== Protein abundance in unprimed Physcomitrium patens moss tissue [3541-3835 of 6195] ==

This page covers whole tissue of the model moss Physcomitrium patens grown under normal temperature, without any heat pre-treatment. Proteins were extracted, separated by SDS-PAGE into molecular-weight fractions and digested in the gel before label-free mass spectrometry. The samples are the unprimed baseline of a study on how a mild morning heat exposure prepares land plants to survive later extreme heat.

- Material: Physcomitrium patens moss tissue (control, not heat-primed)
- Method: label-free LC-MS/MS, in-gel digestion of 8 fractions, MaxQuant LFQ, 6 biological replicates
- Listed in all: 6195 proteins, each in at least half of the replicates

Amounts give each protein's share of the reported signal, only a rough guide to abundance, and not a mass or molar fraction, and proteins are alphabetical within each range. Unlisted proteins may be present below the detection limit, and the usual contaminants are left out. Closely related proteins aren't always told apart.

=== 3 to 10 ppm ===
Gene,Name,Matched species
ALDH3B,Aldehyde dehydrogenase,Physcomitrium patens
ArfRP1A1,ArfRP1-family small GTPase,Physcomitrium patens
Arl5A2,Arl5-family small GTPase,Physcomitrium patens
ARP1507,Actin related protein Arp2 subunit,Physcomitrium patens
ARP1509,Actin-related protein Arp4,Physcomitrella patens
CaMK,Ca2+/calmodulin-dependent protein kinase,Physcomitrium patens
CHR1532,SNF2 superfamily chromatin remodeling protein,Physcomitrella patens
cob,Cytochrome b,Physcomitrium patens
COQ5,"2-methoxy-6-polyprenyl-1,4-benzoquinol methylase, mitochondrial",Physcomitrium patens
COQ6,"Ubiquinone biosynthesis monooxygenase COQ6, mitochondrial",Physcomitrella patens
CPC1502,Structural maintenance of chromosomes protein,Physcomitrella patens
CPC1505,Structural maintenance of chromosomes protein,Physcomitrella patens
ExpB2,Beta-expansin 2,Physcomitrium patens
GOS1A1,Golgi SNAP receptor complex member 1,Physcomitrium patens
GTA1501,Transcription elongation factor SPT5,Physcomitrella patens
nad2,NADH dehydrogenase subunit 2,Physcomitrium patens
nad6,NADH-ubiquinone oxidoreductase chain 6,Physcomitrium patens
ndhD,"NAD(P)H-quinone oxidoreductase chain 4, chloroplastic",Physcomitrium patens
PHYPADRAFT_100067,Pectate lyase,Physcomitrella patens
PHYPADRAFT_102649,Acyl-coenzyme A oxidase,Physcomitrium patens
PHYPADRAFT_105017,Nop domain-containing protein,Physcomitrium patens
PHYPADRAFT_105637,Beta-adaptin-like protein,Physcomitrium patens
PHYPADRAFT_10667,Predicted protein,Physcomitrella patens
PHYPADRAFT_107194,Predicted protein,Physcomitrella patens
PHYPADRAFT_107394,J domain-containing protein,Physcomitrium patens
PHYPADRAFT_107601,Protein transport protein SEC23,Physcomitrium patens
PHYPADRAFT_108509,Peptidase S54 rhomboid domain-containing protein,Physcomitrium patens
PHYPADRAFT_109068,Predicted protein,Physcomitrella patens
PHYPADRAFT_112481,Predicted protein,Physcomitrella patens
PHYPADRAFT_113199,Eukaryotic translation initiation factor NCBP,Physcomitrium patens
PHYPADRAFT_113393,Predicted protein,Physcomitrella patens
PHYPADRAFT_113595,Uncharacterized protein,Physcomitrella patens
PHYPADRAFT_113780,Alpha-amylase,Physcomitrella patens
PHYPADRAFT_115022,Predicted protein,Physcomitrella patens
PHYPADRAFT_116860,peptidyl-tRNA hydrolase,Physcomitrium patens
PHYPADRAFT_117145,Predicted protein,Physcomitrella patens
PHYPADRAFT_117554,Predicted protein,Physcomitrella patens
PHYPADRAFT_118360,Predicted protein,Physcomitrella patens
PHYPADRAFT_119339,Uncharacterized protein,Physcomitrella patens
PHYPADRAFT_119997,Predicted protein,Physcomitrella patens
PHYPADRAFT_120072,Predicted protein,Physcomitrella patens
PHYPADRAFT_120302,Predicted protein,Physcomitrella patens
PHYPADRAFT_120588,Purple acid phosphatase,Physcomitrella patens
PHYPADRAFT_120766,Predicted protein,Physcomitrella patens
PHYPADRAFT_121215,Predicted protein,Physcomitrella patens
PHYPADRAFT_121606,Predicted protein,Physcomitrella patens
PHYPADRAFT_122143,Predicted protein,Physcomitrella patens
PHYPADRAFT_122525,Predicted protein,Physcomitrella patens
PHYPADRAFT_122918,Predicted protein,Physcomitrella patens
PHYPADRAFT_124901,Predicted protein,Physcomitrella patens
PHYPADRAFT_125708,Predicted protein,Physcomitrella patens
PHYPADRAFT_126736,Transmembrane 9 superfamily member,Physcomitrella patens
PHYPADRAFT_130368,Predicted protein,Physcomitrella patens
PHYPADRAFT_130478,Predicted protein,Physcomitrella patens
PHYPADRAFT_130616,DM2 domain-containing protein,Physcomitrium patens
PHYPADRAFT_130762,Arogenate dehydratase,Physcomitrella patens
PHYPADRAFT_131064,Predicted protein,Physcomitrella patens
PHYPADRAFT_131588,Predicted protein,Physcomitrella patens
PHYPADRAFT_131685,Predicted protein,Physcomitrella patens
PHYPADRAFT_131734,Predicted protein,Physcomitrella patens
PHYPADRAFT_132054,Predicted protein,Physcomitrella patens
PHYPADRAFT_132060,Pectate lyase,Physcomitrella patens
PHYPADRAFT_132127,RNA cytidine acetyltransferase,Physcomitrella patens
PHYPADRAFT_132698,Glucose-1-phosphate adenylyltransferase,Physcomitrella patens
PHYPADRAFT_132943,Predicted protein,Physcomitrella patens
PHYPADRAFT_133226,Predicted protein,Physcomitrella patens
PHYPADRAFT_13339,Predicted protein,Physcomitrella patens
PHYPADRAFT_134470,Predicted protein,Physcomitrella patens
PHYPADRAFT_134533,Lipase,Physcomitrella patens
PHYPADRAFT_13544,Predicted protein,Physcomitrella patens
PHYPADRAFT_135678,Xyloglucan endotransglucosylase/hydrolase,Physcomitrella patens
PHYPADRAFT_135792,Predicted protein,Physcomitrella patens
PHYPADRAFT_135987,Predicted protein,Physcomitrella patens
PHYPADRAFT_136105,Predicted protein,Physcomitrella patens
PHYPADRAFT_136143,Predicted protein,Physcomitrella patens
PHYPADRAFT_136271,Predicted protein,Physcomitrella patens
PHYPADRAFT_137193,Predicted protein,Physcomitrella patens
PHYPADRAFT_137428,Predicted protein,Physcomitrella patens
PHYPADRAFT_137696,Predicted protein,Physcomitrella patens
PHYPADRAFT_138354,Predicted protein,Physcomitrella patens
PHYPADRAFT_138848,Predicted protein,Physcomitrella patens
PHYPADRAFT_140292,Predicted protein,Physcomitrella patens
PHYPADRAFT_141000,ATP-dependent Clp protease proteolytic subunit,Physcomitrella patens
PHYPADRAFT_141085,Coiled-coil domain-containing protein SCD2,Physcomitrium patens
PHYPADRAFT_143192,Predicted protein,Physcomitrella patens
PHYPADRAFT_143513,Predicted protein,Physcomitrella patens
PHYPADRAFT_144079,"2-C-methyl-D-erythritol 4-phosphate cytidylyltransferase, chloroplastic",Physcomitrium patens
PHYPADRAFT_144317,Predicted protein,Physcomitrella patens
PHYPADRAFT_144324,Predicted protein,Physcomitrella patens
PHYPADRAFT_145185,Predicted protein,Physcomitrella patens
PHYPADRAFT_146293,Predicted protein,Physcomitrella patens
PHYPADRAFT_147063,Predicted protein,Physcomitrella patens
PHYPADRAFT_148179,GrpE protein homolog,Physcomitrella patens
PHYPADRAFT_148260,Predicted protein,Physcomitrella patens
PHYPADRAFT_150995,Predicted protein,Physcomitrella patens
PHYPADRAFT_151189,Predicted protein,Physcomitrella patens
PHYPADRAFT_152121,Predicted protein,Physcomitrella patens
PHYPADRAFT_152498,Predicted protein,Physcomitrella patens
PHYPADRAFT_152911,Predicted protein,Physcomitrella patens
PHYPADRAFT_153664,Predicted protein,Physcomitrella patens
PHYPADRAFT_156110,cysteine--tRNA ligase,Physcomitrium patens
PHYPADRAFT_1580,Predicted protein,Physcomitrella patens
PHYPADRAFT_159159,Alpha-mannosidase,Physcomitrella patens
PHYPADRAFT_159182,Uncharacterized protein,Physcomitrium patens
PHYPADRAFT_159602,Predicted protein,Physcomitrella patens
PHYPADRAFT_159836,"Histidinol dehydrogenase, chloroplastic",Physcomitrella patens
PHYPADRAFT_160168,Predicted protein,Physcomitrella patens
PHYPADRAFT_160297,Predicted protein,Physcomitrella patens
PHYPADRAFT_160552,Predicted protein,Physcomitrella patens
PHYPADRAFT_160785,Predicted protein,Physcomitrella patens
PHYPADRAFT_162138,DNA/pantothenate metabolism flavoprotein C-terminal domain-containing protein,Physcomitrium patens
PHYPADRAFT_162155,Predicted protein,Physcomitrella patens
PHYPADRAFT_162388,Uncharacterized protein,Physcomitrium patens
PHYPADRAFT_162444,Uncharacterized protein,Physcomitrium patens
PHYPADRAFT_163171,Anamorsin homolog 1,Physcomitrium patens
PHYPADRAFT_163285,Predicted protein,Physcomitrella patens
PHYPADRAFT_164919,acyl-CoA hydrolase,Physcomitrium patens
PHYPADRAFT_164933,Predicted protein,Physcomitrella patens
PHYPADRAFT_165148,Zinc finger ZPR1-type domain-containing protein,Physcomitrium patens
PHYPADRAFT_165458,Predicted protein,Physcomitrella patens
PHYPADRAFT_165572,Predicted protein,Physcomitrella patens
PHYPADRAFT_165853,ACB domain-containing protein,Physcomitrium patens
PHYPADRAFT_166091,Uncharacterized protein,Physcomitrium patens
PHYPADRAFT_166194,Predicted protein,Physcomitrella patens
PHYPADRAFT_166484,NmrA-like domain-containing protein,Physcomitrium patens
PHYPADRAFT_166810,Predicted protein,Physcomitrella patens
PHYPADRAFT_166818,Uncharacterized protein,Physcomitrium patens
PHYPADRAFT_167531,Predicted protein,Physcomitrella patens
PHYPADRAFT_167540,Uncharacterized protein,Physcomitrium patens
PHYPADRAFT_167557,Predicted protein,Physcomitrella patens
PHYPADRAFT_167851,Predicted protein,Physcomitrella patens
PHYPADRAFT_167880,Predicted protein,Physcomitrella patens
PHYPADRAFT_168322,procollagen-proline 4-dioxygenase,Physcomitrium patens
PHYPADRAFT_168726,Predicted protein,Physcomitrella patens
PHYPADRAFT_168882,Uncharacterized protein,Physcomitrium patens
PHYPADRAFT_169254,Uncharacterized protein,Physcomitrium patens
PHYPADRAFT_169659,Predicted protein,Physcomitrella patens
PHYPADRAFT_170248,Predicted protein,Physcomitrella patens
PHYPADRAFT_170312,Predicted protein,Physcomitrella patens
PHYPADRAFT_170683,Predicted protein,Physcomitrella patens
PHYPADRAFT_170757,Predicted protein,Physcomitrella patens
PHYPADRAFT_171311,5-amino-6-(5-phosphoribosylamino)uracil reductase,Physcomitrium patens
PHYPADRAFT_171438,Uncharacterized protein,Physcomitrium patens
PHYPADRAFT_171587,Predicted protein,Physcomitrella patens
PHYPADRAFT_171600,Uncharacterized protein,Physcomitrium patens
PHYPADRAFT_172231,Predicted protein,Physcomitrella patens
PHYPADRAFT_172320,Cytochrome P450,Physcomitrium patens
PHYPADRAFT_172360,AAA+ ATPase domain-containing protein,Physcomitrium patens
PHYPADRAFT_172369,Predicted protein,Physcomitrella patens
PHYPADRAFT_172694,glycerol-1-phosphatase,Physcomitrium patens
PHYPADRAFT_173203,Predicted protein,Physcomitrella patens
PHYPADRAFT_173539,Predicted protein,Physcomitrium patens
PHYPADRAFT_173634,Predicted protein,Physcomitrium patens
PHYPADRAFT_174116,Splicing factor 3A subunit 1,Physcomitrium patens
PHYPADRAFT_174189,Predicted protein,Physcomitrella patens
PHYPADRAFT_174728,Predicted protein,Physcomitrella patens
PHYPADRAFT_175150,Predicted protein,Physcomitrella patens
PHYPADRAFT_175438,Predicted protein,Physcomitrella patens
PHYPADRAFT_175508,"Ferredoxin-thioredoxin reductase catalytic chain, chloroplastic",Physcomitrium patens
PHYPADRAFT_176660,ethanolamine kinase,Physcomitrium patens
PHYPADRAFT_177197,peptidylprolyl isomerase,Physcomitrium patens
PHYPADRAFT_178070,Mitochondrial import inner membrane translocase subunit,Physcomitrium patens
PHYPADRAFT_178526,DNA helicase,Physcomitrella patens
PHYPADRAFT_179062,Predicted protein,Physcomitrella patens
PHYPADRAFT_179087,Anaphase-promoting complex subunit 4 WD40 domain-containing protein,Physcomitrium patens
PHYPADRAFT_181136,Actin-related protein 2/3 complex subunit 3,Physcomitrium patens
PHYPADRAFT_181401,Nucleolar GTP-binding protein 1,Physcomitrella patens
PHYPADRAFT_182103,Predicted protein,Physcomitrella patens
PHYPADRAFT_182477,Predicted protein,Physcomitrella patens
PHYPADRAFT_182724,Uncharacterized protein,Physcomitrella patens
PHYPADRAFT_183278,Pre-mRNA-processing factor 19,Physcomitrium patens
PHYPADRAFT_183499,Predicted protein,Physcomitrella patens
PHYPADRAFT_183758,Predicted protein,Physcomitrella patens
PHYPADRAFT_183899,Proteasome subunit alpha type,Physcomitrium patens
PHYPADRAFT_18395,Predicted protein,Physcomitrella patens
PHYPADRAFT_184121,Predicted protein,Physcomitrella patens
PHYPADRAFT_185240,Predicted protein,Physcomitrella patens
PHYPADRAFT_185346,J domain-containing protein,Physcomitrium patens
PHYPADRAFT_185698,poly(A)-specific ribonuclease,Physcomitrium patens
PHYPADRAFT_185832,Predicted protein,Physcomitrella patens
PHYPADRAFT_186114,Predicted protein,Physcomitrella patens
PHYPADRAFT_187631,Predicted protein,Physcomitrella patens
PHYPADRAFT_187778,Amine oxidase domain-containing protein,Physcomitrium patens
PHYPADRAFT_188484,ERBB-3 BINDING PROTEIN 1,Physcomitrium patens
PHYPADRAFT_190112,Branched-chain-amino-acid aminotransferase,Physcomitrium patens
PHYPADRAFT_19037,Predicted protein,Physcomitrella patens
PHYPADRAFT_191908,DNA-directed RNA polymerase subunit beta,Physcomitrella patens
PHYPADRAFT_192116,Uncharacterized protein,Physcomitrella patens
PHYPADRAFT_192442,Predicted protein,Physcomitrella patens
PHYPADRAFT_192723,P-type Cu(+) transporter,Physcomitrium patens
PHYPADRAFT_192861,Predicted protein,Physcomitrella patens
PHYPADRAFT_194228,Derlin,Physcomitrium patens
PHYPADRAFT_194863,S1 motif domain-containing protein,Physcomitrium patens
PHYPADRAFT_196461,Predicted protein,Physcomitrella patens
PHYPADRAFT_196970,Eukaryotic translation initiation factor 2 subunit beta,Physcomitrium patens
PHYPADRAFT_196984,Predicted protein,Physcomitrella patens
PHYPADRAFT_197549,DnaJ protein ERDJ3B,Physcomitrium patens
PHYPADRAFT_197597,DUF599 domain-containing protein,Physcomitrium patens
PHYPADRAFT_197643,Predicted protein,Physcomitrella patens
PHYPADRAFT_198807,diphthine methyl ester synthase,Physcomitrium patens
PHYPADRAFT_199261,Nascent polypeptide-associated complex subunit beta,Physcomitrium patens
PHYPADRAFT_199285,Predicted protein,Physcomitrella patens
PHYPADRAFT_199383,Predicted protein,Physcomitrella patens
PHYPADRAFT_201168,Apyrase,Physcomitrium patens
PHYPADRAFT_201778,Predicted protein,Physcomitrella patens
PHYPADRAFT_201802,Predicted protein,Physcomitrella patens
PHYPADRAFT_203860,non-specific serine/threonine protein kinase,Physcomitrium patens
PHYPADRAFT_205200,Predicted protein,Physcomitrella patens
PHYPADRAFT_206464,Predicted protein,Physcomitrella patens
PHYPADRAFT_207621,Uncharacterized protein,Physcomitrium patens
PHYPADRAFT_208831,U2A'/phosphoprotein 32 family A C-terminal domain-containing protein,Physcomitrium patens
PHYPADRAFT_208965,Predicted protein,Physcomitrella patens
PHYPADRAFT_208972,V-type proton ATPase subunit F,Physcomitrium patens
PHYPADRAFT_209059,Thioredoxin domain-containing protein,Physcomitrium patens
PHYPADRAFT_212552,Predicted protein,Physcomitrella patens
PHYPADRAFT_213919,Plectin/eS10 N-terminal domain-containing protein,Physcomitrium patens
PHYPADRAFT_214732,Carbohydrate kinase PfkB domain-containing protein,Physcomitrium patens
PHYPADRAFT_215293,Predicted protein,Physcomitrella patens
PHYPADRAFT_215344,Thioredoxin domain-containing protein,Physcomitrium patens
PHYPADRAFT_215712,Predicted protein,Physcomitrella patens
PHYPADRAFT_216425,Predicted protein,Physcomitrella patens
PHYPADRAFT_216944,Predicted protein,Physcomitrella patens
PHYPADRAFT_217831,RRM domain-containing protein,Physcomitrium patens
PHYPADRAFT_21938,Elongation factor Ts,Physcomitrella patens
PHYPADRAFT_220308,Anaphase-promoting complex subunit 4 WD40 domain-containing protein,Physcomitrium patens
PHYPADRAFT_220405,peptidyl-tRNA hydrolase,Physcomitrium patens
PHYPADRAFT_220548,Predicted protein,Physcomitrella patens
PHYPADRAFT_220716,Enhancer of rudimentary homolog,Physcomitrium patens
PHYPADRAFT_222052,Uncharacterized protein,Physcomitrium patens
PHYPADRAFT_222474,NEDD8-activating enzyme E1 catalytic subunit,Physcomitrium patens
PHYPADRAFT_223504,Metaxin,Physcomitrium patens
PHYPADRAFT_223670,Uncharacterized protein,Physcomitrium patens
PHYPADRAFT_224354,Predicted protein,Physcomitrella patens
PHYPADRAFT_225039,C2 domain-containing protein,Physcomitrium patens
PHYPADRAFT_225245,Transport and Golgi organization protein 2 homolog,Physcomitrium patens
PHYPADRAFT_225916,Selenoprotein F,Physcomitrium patens
PHYPADRAFT_227113,Secondary thiamine-phosphate synthase enzyme,Physcomitrium patens
PHYPADRAFT_227463,Reticulon-like protein,Physcomitrium patens
PHYPADRAFT_227713,Transmembrane 9 superfamily member,Physcomitrium patens
PHYPADRAFT_228249,Predicted protein,Physcomitrium patens
PHYPADRAFT_232556,protein-serine/threonine phosphatase,Physcomitrium patens
PHYPADRAFT_232845,Ubiquitin carboxyl-terminal hydrolase,Physcomitrella patens
PHYPADRAFT_232858,Predicted protein,Physcomitrella patens
PHYPADRAFT_233099,Predicted protein,Physcomitrella patens
PHYPADRAFT_233220,Guanine deaminase,Physcomitrium patens
PHYPADRAFT_234215,Predicted protein,Physcomitrella patens
PHYPADRAFT_234334,Predicted protein,Physcomitrella patens
PHYPADRAFT_234689,Predicted protein,Physcomitrella patens
PHYPADRAFT_24021,Predicted protein,Physcomitrella patens
PHYPADRAFT_30352,Predicted protein,Physcomitrella patens
PHYPADRAFT_3037,Dihydrolipoamide acetyltransferase component of pyruvate dehydrogenase complex,Physcomitrella patens
PHYPADRAFT_32608,Predicted protein,Physcomitrella patens
PHYPADRAFT_33344,Predicted protein,Physcomitrella patens
PHYPADRAFT_33429,Predicted protein,Physcomitrella patens
PHYPADRAFT_37582,Predicted protein,Physcomitrella patens
PHYPADRAFT_45903,Predicted protein,Physcomitrella patens
PHYPADRAFT_47201,Predicted protein,Physcomitrella patens
PHYPADRAFT_47260,Predicted protein,Physcomitrella patens
PHYPADRAFT_48350,Predicted protein,Physcomitrella patens
PHYPADRAFT_48718,Predicted protein,Physcomitrella patens
PHYPADRAFT_49632,Predicted protein,Physcomitrella patens
PHYPADRAFT_49807,Predicted protein,Physcomitrella patens
PHYPADRAFT_55409,Predicted protein,Physcomitrella patens
PHYPADRAFT_55866,Predicted protein,Physcomitrella patens
PHYPADRAFT_58799,Predicted protein,Physcomitrella patens
PHYPADRAFT_5940,Predicted protein,Physcomitrella patens
PHYPADRAFT_60409,Signal recognition particle 9 kDa protein,Physcomitrium patens
PHYPADRAFT_62373,CMP/dCMP-type deaminase domain-containing protein,Physcomitrium patens
PHYPADRAFT_64091,Uncharacterized protein,Physcomitrella patens
PHYPADRAFT_65310,Predicted protein,Physcomitrella patens
PHYPADRAFT_65385,Eukaryotic translation initiation factor 3 subunit C,Physcomitrella patens
PHYPADRAFT_66268,Hexosyltransferase,Physcomitrella patens
PHYPADRAFT_66330,Predicted protein,Physcomitrella patens
PHYPADRAFT_6824,Predicted protein,Physcomitrella patens
PHYPADRAFT_68590,Predicted protein,Physcomitrella patens
PHYPADRAFT_69070,Predicted protein,Physcomitrella patens
PHYPADRAFT_74213,Predicted protein,Physcomitrella patens
PHYPADRAFT_75909,Predicted protein,Physcomitrella patens
PHYPADRAFT_78816,Predicted protein,Physcomitrella patens
PHYPADRAFT_79943,Glutamine amidotransferase domain-containing protein,Physcomitrium patens
PHYPADRAFT_83812,Predicted protein,Physcomitrella patens
PHYPADRAFT_85522,Predicted protein,Physcomitrella patens
PHYPADRAFT_88272,Predicted protein,Physcomitrella patens
PHYPADRAFT_94070,Predicted protein,Physcomitrella patens
ppabcd5,"ATP-binding cassette transporter, subfamily D, member 5, group PMP protein PpABCD5",Physcomitrella patens
ppabcg18,"ATP-binding cassette transporter, subfamily G, member 18, group PDR protein PpABCG18",Physcomitrella patens
ppabcg20,"ATP-binding cassette transporter, subfamily G, member 20, group PDR protein PpABCG20",Physcomitrella patens
ppabci11,"ATP-binding cassette transporter, subfamily I, member 11, ABC component protein PpABCI11",Physcomitrella patens
Q93VY4gus,,
rpl5,Ribosomal protein L5,Physcomitrium patens
rpoC1,DNA-directed RNA polymerase subunit beta',Physcomitrium patens
rps13,Ribosomal protein S13,Physcomitrium patens
SYP61A1,"Qc-SNARE, SYP6/Tlg1p/Syntaxin 6 family",Physcomitrium patens
VPE-gamma,Uncharacterized protein,Physcomitrella patens
VPS45,SM/Sec1-family protein,Physcomitrium patens